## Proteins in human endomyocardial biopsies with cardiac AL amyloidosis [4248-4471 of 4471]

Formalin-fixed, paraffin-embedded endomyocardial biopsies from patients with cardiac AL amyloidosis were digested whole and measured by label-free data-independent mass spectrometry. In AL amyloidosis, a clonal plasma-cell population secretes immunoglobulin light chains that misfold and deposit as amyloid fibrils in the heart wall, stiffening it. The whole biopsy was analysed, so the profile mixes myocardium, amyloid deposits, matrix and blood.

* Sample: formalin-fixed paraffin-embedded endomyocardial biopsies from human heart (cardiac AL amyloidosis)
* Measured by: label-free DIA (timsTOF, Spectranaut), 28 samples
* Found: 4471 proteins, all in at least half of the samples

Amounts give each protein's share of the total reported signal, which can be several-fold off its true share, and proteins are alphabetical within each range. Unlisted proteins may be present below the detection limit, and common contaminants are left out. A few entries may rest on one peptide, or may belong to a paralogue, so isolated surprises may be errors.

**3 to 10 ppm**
* ACP6, Lysophosphatidic acid phosphatase type 6 [Q9NPH0]
* ADA, Adenosine deaminase [P00813]
* ADAM9, Disintegrin and metalloproteinase domain-containing protein 9 [Q13443]
* ADCK1, AarF domain-containing protein kinase 1 [Q86TW2]
* ADPGK, ADP-dependent glucokinase [Q9BRR6]
* AHCTF1, Protein ELYS [Q8WYP5]
* AKT2, RAC-beta serine/threonine-protein kinase [P31751]
* ALG1, Chitobiosyldiphosphodolichol beta-mannosyltransferase [Q9BT22]
* ALG5, Dolichyl-phosphate beta-glucosyltransferase [Q9Y673]
* ANKRD17, Ankyrin repeat domain-containing protein 17 [O75179]
* AP4S1, AP-4 complex subunit sigma-1 [Q9Y587]
* ARFGAP3, ADP-ribosylation factor GTPase-activating protein 3 [Q9NP61]
* ARMCX3, Armadillo repeat-containing X-linked protein 3 [Q9UH62]
* ASNS, Asparagine synthetase [glutamine-hydrolyzing] [P08243]
* ATP9A, Probable phospholipid-transporting ATPase IIA [O75110]
* BIRC6, Dual E2 ubiquitin-conjugating enzyme/E3 ubiquitin-protein ligase BIRC6 [Q9NR09]
* BNIP2, BCL2/adenovirus E1B 19 kDa protein-interacting protein 2 [Q12982]
* BRD4, Bromodomain-containing protein 4 [O60885]
* C6orf136, Uncharacterized protein C6orf136 [Q5SQH8]
* CADPS, Calcium-dependent secretion activator 1 [Q9ULU8]
* CAMK1, Calcium/calmodulin-dependent protein kinase type 1 [Q14012]
* CARNS1, Carnosine synthase 1 [A5YM72]
* CASKIN2, Caskin-2 [Q8WXE0]
* CCDC6, Coiled-coil domain-containing protein 6 [Q16204]
* CDK16, Cyclin-dependent kinase 16 [Q00536]
* CDKN2C, Cyclin-dependent kinase 4 inhibitor C [P42773]
* CELF1, CUGBP Elav-like family member 1 [Q92879]
* CENPV, Centromere protein V [Q7Z7K6]
* CHMP7, Charged multivesicular body protein 7 [Q8WUX9]
* CISD3, CDGSH iron-sulfur domain-containing protein 3, mitochondrial [P0C7P0]
* CLCN4, H(+)/Cl(-) exchange transporter 4 [P51793]
* CLDN5, Claudin-5 [O00501]
* CLEC16A, Protein CLEC16A [Q2KHT3]
* CLPTM1L, Lipid scramblase CLPTM1L [Q96KA5]
* COQ8B, Atypical kinase COQ8B, mitochondrial [Q96D53]
* CPNE2, Copine-2 [Q96FN4]
* CPSF1, Cleavage and polyadenylation specificity factor subunit 1 [Q10570]
* CPSF2, Cleavage and polyadenylation specificity factor subunit 2 [Q9P2I0]
* CPSF3, Cleavage and polyadenylation specificity factor subunit 3 [Q9UKF6]
* CROCC, Rootletin [Q5TZA2]
* CRTAP, Cartilage-associated protein [O75718]
* CTSC, Dipeptidyl peptidase 1 [P53634]
* DCTN5, Dynactin subunit 5 [Q9BTE1]
* DCTPP1, dCTP pyrophosphatase 1 [Q9H773]
* DDX18, ATP-dependent RNA helicase DDX18 [Q9NVP1]
* DDX28, Probable ATP-dependent RNA helicase DDX28 [Q9NUL7]
* DHRS7C, Dehydrogenase/reductase SDR family member 7C [A6NNS2]
* DHX16, Pre-mRNA-splicing factor ATP-dependent RNA helicase DHX16 [O60231]
* DHX29, ATP-dependent RNA helicase DHX29 [Q7Z478]
* DKK2, Dickkopf-related protein 2 [Q9UBU2]
* DNAJC16, DnaJ homolog subfamily C member 16 [Q9Y2G8]
* DOCK5, Dedicator of cytokinesis protein 5 [Q9H7D0]
* DOLK, Dolichol kinase [Q9UPQ8]
* DRAP1, Dr1-associated corepressor [Q14919]
* DUSP23, Dual specificity protein phosphatase 23 [Q9BVJ7]
* DYNLT3, Dynein light chain Tctex-type 3 [P51808]
* EIF4E2, Eukaryotic translation initiation factor 4E type 2 [O60573]
* ELP1, Elongator complex protein 1 [O95163]
* ELP4, Elongator complex protein 4 [Q96EB1]
* EML3, Echinoderm microtubule-associated protein-like 3 [Q32P44]
* F13B, Coagulation factor XIII B chain [P05160]
* F8, Coagulation factor VIII [P00451]
* FBXO3, F-box only protein 3 [Q9UK99]
* FCHO2, F-BAR domain only protein 2 [Q0JRZ9]
* FGGY, FGGY carbohydrate kinase domain-containing protein [Q96C11]
* FMNL3, Formin-like protein 3 [Q8IVF7]
* FNBP1L, Formin-binding protein 1-like [Q5T0N5]
* FRMD8, FERM domain-containing protein 8 [Q9BZ67]
* FUT11, GDP-fucose protein O-fucosyltransferase 4 [Q495W5]
* GAN, Gigaxonin [Q9H2C0]
* GGA1, ADP-ribosylation factor-binding protein GGA1 [Q9UJY5]
* GGA2, ADP-ribosylation factor-binding protein GGA2 [Q9UJY4]
* GIPC1, PDZ domain-containing protein GIPC1 [O14908]
* GOLPH3, Golgi phosphoprotein 3 [Q9H4A6]
* GRK5, G protein-coupled receptor kinase 5 [P34947]
* GTPBP10, GTP-binding protein 10 [A4D1E9]
* HEATR5A, HEAT repeat-containing protein 5A [Q86XA9]
* HLA-DPA1, HLA class II histocompatibility antigen, DP alpha 1 chain [P20036]
* HMBS, Porphobilinogen deaminase [P08397]
* HTATIP2, Protein HTATIP2 [Q9BUP3]
* IKBKG, NF-kappa-B essential modulator [Q9Y6K9]
* JCAD, Junctional cadherin 5-associated protein [Q9P266]
* KANK1, KN motif and ankyrin repeat domain-containing protein 1 [Q14678]
* KBTBD12, Kelch repeat and BTB domain-containing protein 12 [Q3ZCT8]
* KIF21A, Kinesin-like protein KIF21A [Q7Z4S6]
* LARP4, La-related protein 4 [Q71RC2]
* LIG3, DNA ligase 3 [P49916]
* LYN, Tyrosine-protein kinase Lyn [P07948]
* MAEA, E3 ubiquitin-protein transferase MAEA [Q7L5Y9]
* MAN2A1, Alpha-mannosidase 2 [Q16706]
* MAP1LC3A, Microtubule-associated protein 1 light chain 3 alpha [Q9H492]
* MAP2, Microtubule-associated protein 2 [P11137]
* MAP3K5, Mitogen-activated protein kinase kinase kinase 5 [Q99683]
* METRN, Meteorin [Q9UJH8]
* METTL26, Methyltransferase-like 26 [Q96S19]
* MIGA2, Mitoguardin 2 [Q7L4E1]
* MMGT1, ER membrane protein complex subunit 5 [Q8N4V1]
* MROH1, Maestro heat-like repeat-containing protein family member 1 [Q8NDA8]
* MSH6, DNA mismatch repair protein Msh6 [P52701]
* MTHFD2L, Bifunctional methylenetetrahydrofolate dehydrogenase/cyclohydrolase 2, mitochondrial [Q9H903]
* MTMR2, Phosphatidylinositol-3,5-bisphosphate 3-phosphatase MTMR2 [Q13614]
* MTREX, Exosome RNA helicase MTR4 [P42285]
* MUL1, Mitochondrial ubiquitin ligase activator of NFKB 1 [Q969V5]
* MYCBP, c-Myc-binding protein [Q99417]
* NAGLU, Alpha-N-acetylglucosaminidase [P54802]
* NGFR, Tumor necrosis factor receptor superfamily member 16 [P08138]
* NUDT2, Bis(5'-nucleosyl)-tetraphosphatase [asymmetrical] [P50583]
* NUP85, Nuclear pore complex protein Nup85 [Q9BW27]
* OSGEPL1, tRNA N6-adenosine threonylcarbamoyltransferase, mitochondrial [Q9H4B0]
* OTUD4, OTU domain-containing protein 4 [Q01804]
* PARD3, Partitioning defective 3 homolog [Q8TEW0]
* PARP14, Protein mono-ADP-ribosyltransferase PARP14 [Q460N5]
* PCNT, Pericentrin [O95613]
* PDPK1, 3-phosphoinositide-dependent protein kinase 1 [O15530]
* PDS5B, Sister chromatid cohesion protein PDS5 homolog B [Q9NTI5]
* PEAK1, Inactive tyrosine-protein kinase PEAK1 [Q9H792]
* PGS1, CDP-diacylglycerol--glycerol-3-phosphate 3-phosphatidyltransferase, mitochondrial [Q32NB8]
* PIK3R4, Phosphoinositide 3-kinase regulatory subunit 4 [Q99570]
* PIP4P1, Type 1 phosphatidylinositol 4,5-bisphosphate 4-phosphatase [Q86T03]
* PLA2G15, Lysosomal phospholipase A and acyltransferase [Q8NCC3]
* PLCB4, 1-phosphatidylinositol 4,5-bisphosphate phosphodiesterase beta-4 [Q15147]
* PLCG2, 1-phosphatidylinositol 4,5-bisphosphate phosphodiesterase gamma-2 [P16885]
* PLXNC1, Plexin-C1 [O60486]
* POLG2, DNA polymerase subunit gamma-2 [Q9UHN1]
* PPDPF, Pancreatic progenitor cell differentiation and proliferation factor [Q9H3Y8]
* PPP4R1, Serine/threonine-protein phosphatase 4 regulatory subunit 1 [Q8TF05]
* PPP4R3A, Serine/threonine-protein phosphatase 4 regulatory subunit 3A [Q6IN85]
* PPP6R2, Serine/threonine-protein phosphatase 6 regulatory subunit 2 [O75170]
* PVR, Poliovirus receptor [P15151]
* QPCT, Glutaminyl-peptide cyclotransferase [Q16769]
* QPRT, Nicotinate-nucleotide pyrophosphorylase [carboxylating] [Q15274]
* QRICH1, Transcriptional regulator QRICH1 [Q2TAL8]
* RAB11FIP5, Rab11 family-interacting protein 5 [Q9BXF6]
* RAB3A, Ras-related protein Rab-3A [P20336]
* RABGGTB, Geranylgeranyl transferase type-2 subunit beta [P53611]
* RANBP3, Ran-binding protein 3 [Q9H6Z4]
* RAP2C, Ras-related protein Rap-2c [Q9Y3L5]
* RBBP7, Histone-binding protein RBBP7 [Q16576]
* RBM20, RNA-binding protein 20 [Q5T481]
* RCN2, Reticulocalbin-2 [Q14257]
* REEP6, Receptor expression-enhancing protein 6 [Q96HR9]
* RICTOR, Rapamycin-insensitive companion of mTOR [Q6R327]
* RING1, E3 ubiquitin-protein ligase RING1 [Q06587]
* RNASET2, Ribonuclease T2 [O00584]
* RNF185, E3 ubiquitin-protein ligase RNF185 [Q96GF1]
* RPF2, Ribosome production factor 2 homolog [Q9H7B2]
* SEH1L, Nucleoporin SEH1 [Q96EE3]
* SELENOM, Selenoprotein M [Q8WWX9]
* SH3PXD2B, SH3 and PX domain-containing protein 2B [A1X283]
* SLC16A3, Monocarboxylate transporter 4 [O15427]
* SLC25A42, Mitochondrial coenzyme A transporter SLC25A42 [Q86VD7]
* SLC25A51, Mitochondrial nicotinamide adenine dinucleotide transporter SLC25A51 [Q9H1U9]
* SLC9A1, Sodium/hydrogen exchanger 1 [P19634]
* SMCO1, Single-pass membrane and coiled-coil domain-containing protein 1 [Q147U7]
* SOS1, Son of sevenless homolog 1 [Q07889]
* STAT6, Signal transducer and activator of transcription 6 [P42226]
* STK3, Serine/threonine-protein kinase 3 [Q13188]
* STK38, Serine/threonine-protein kinase 38 [Q15208]
* SUMF2, Inactive C-alpha-formylglycine-generating enzyme 2 [Q8NBJ7]
* SYNJ1, Synaptojanin-1 [O43426]
* SZRD1, SUZ RNA-binding domain-containing [Q7Z422]
* TAPT1, Transmembrane anterior posterior transformation protein 1 homolog [Q6NXT6]
* TBXAS1, Thromboxane-A synthase [P24557]
* TEX10, Testis-expressed protein 10 [Q9NXF1]
* TEX2, Testis-expressed protein 2 [Q8IWB9]
* TGFB2, Transforming growth factor beta-2 proprotein [P61812]
* TGOLN2, Trans-Golgi network integral membrane protein 2 [O43493]
* TLE5, TLE family member 5 [Q08117]
* TMEM201, Transmembrane protein 201 [Q5SNT2]
* TMEM41B, Transmembrane protein 41B [Q5BJD5]
* TMEM63B, Mechanosensitive cation channel TMEM63B [Q5T3F8]
* TOR1AIP2, Torsin-1A-interacting protein 2 [Q8NFQ8]
* TPMT, Thiopurine S-methyltransferase [P51580]
* TPRKB, EKC/KEOPS complex subunit TPRKB [Q9Y3C4]
* TRAPPC2/TRAPPC2B, Trafficking protein particle complex subunit 2 [P0DI81]
* TRAPPC6B, Trafficking protein particle complex subunit 6B [Q86SZ2]
* TRAPPC9, Trafficking protein particle complex subunit 9 [Q96Q05]
* TSC1, Hamartin [Q92574]
* TXNL4A, Thioredoxin-like protein 4A [P83876]
* ULK3, Serine/threonine-protein kinase ULK3 [Q6PHR2]
* UNC13D, Protein unc-13 homolog D [Q70J99]
* VCPIP1, Deubiquitinating protein VCPIP1 [Q96JH7]
* VIPAS39, Spermatogenesis-defective protein 39 homolog [Q9H9C1]
* VPS26C, Vacuolar protein sorting-associated protein 26C [O14972]
* VPS33B, Vacuolar protein sorting-associated protein 33B [Q9H267]
* VTI1A, Vesicle transport through interaction with t-SNAREs homolog 1A [Q96AJ9]
* VWA5A, von Willebrand factor A domain-containing protein 5A [O00534]
* WDR5, WD repeat-containing protein 5 [P61964]
* WWC3, Protein WWC3 [Q9ULE0]
* YAP1, Transcriptional coactivator YAP1 [P46937]
* YME1L1, ATP-dependent zinc metalloprotease YME1L1 [Q96TA2]
* ZNF326, DBIRD complex subunit ZNF326 [Q5BKZ1]

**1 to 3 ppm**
* AGTPBP1, Cytosolic carboxypeptidase 1 [Q9UPW5]
* ANKHD1, Ankyrin repeat and KH domain-containing protein 1 [Q8IWZ3]
* ATP5IF1, ATPase inhibitor, mitochondrial [Q9UII2]
* CACNB2, Voltage-dependent L-type calcium channel subunit beta-2 [Q08289]
* CALCOCO1, Calcium-binding and coiled-coil domain-containing protein 1 [Q9P1Z2]
* CDK5, Cyclin-dependent kinase 5 [Q00535]
* CDKN2AIPNL, CDKN2AIP N-terminal-like protein [Q96HQ2]
* CHAMP1, Chromosome alignment-maintaining phosphoprotein 1 [Q96JM3]
* COIL, Coilin [P38432]
* CPEB4, Cytoplasmic polyadenylation element-binding protein 4 [Q17RY0]
* CPSF4, Cleavage and polyadenylation specificity factor subunit 4 [O95639]
* DHX38, Pre-mRNA-splicing factor ATP-dependent RNA helicase PRP16 [Q92620]
* FBXW11, F-box/WD repeat-containing protein 11 [Q9UKB1]
* HMGN5, High mobility group nucleosome-binding domain-containing protein 5 [P82970]
* INPP5K, Inositol polyphosphate 5-phosphatase K [Q9BT40]
* MLST8, Target of rapamycin complex subunit LST8 [Q9BVC4]
* MRPL33, Large ribosomal subunit protein bL33m [O75394]
* MT2A, Metallothionein-2 [P02795]
* ORC4, Origin recognition complex subunit 4 [O43929]
* ORMDL2/ORMDL1, ORM1-like protein 2 [Q53FV1]
* PROC, Vitamin K-dependent protein C [P04070]
* PTPN12, Tyrosine-protein phosphatase non-receptor type 12 [Q05209]
* RBM26, RNA-binding protein 26 [Q5T8P6]
* RNASEL, 2-5A-dependent ribonuclease [Q05823]
* RTL8C, Retrotransposon Gag-like protein 8C [A6ZKI3]
* SIN3A, Paired amphipathic helix protein Sin3a [Q96ST3]
* THOC2, THO complex subunit 2 [Q8NI27]
* TNFAIP1, BTB/POZ domain-containing adapter for CUL3-mediated RhoA degradation protein 2 [Q13829]
* VMP1, Vacuole membrane protein 1 [Q96GC9]
* XPO5, Exportin-5 [Q9HAV4]

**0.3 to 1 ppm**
* ORMDL3, ORM1-like protein 3 [Q8N138]
* SUGCT, Succinyl-CoA:glutarate CoA-transferase [Q9HAC7]